# Bacteroides thetaiotaomicron L-fuculose kinase (BT_1275) [G8JZS7]

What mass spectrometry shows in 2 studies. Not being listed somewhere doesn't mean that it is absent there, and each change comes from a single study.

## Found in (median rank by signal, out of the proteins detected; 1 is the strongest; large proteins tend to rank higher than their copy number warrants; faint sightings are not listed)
* cultured cells | no. 1500 of 2200 (1 study)

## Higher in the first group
* mucin vs glucose as sole carbon source [Bacteroides thetaiotaomicron VPI-5482 cultures in minimal medium]: quantified only in Mucin (n=3)
* rokA (glucokinase) deletion vs wild type [whole cells of Bacteroides thetaiotaomicron VPI-5482]: 2.4× (n=5)
* rokA deletion in ppGpp0 background vs ppGpp0 alone [whole cells of Bacteroides thetaiotaomicron VPI-5482]: 2.2× (n=6)

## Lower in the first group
* BT1221 (G6PDH) deletion vs wild type [whole cells of Bacteroides thetaiotaomicron VPI-5482]: quantified only in wild type (n=6)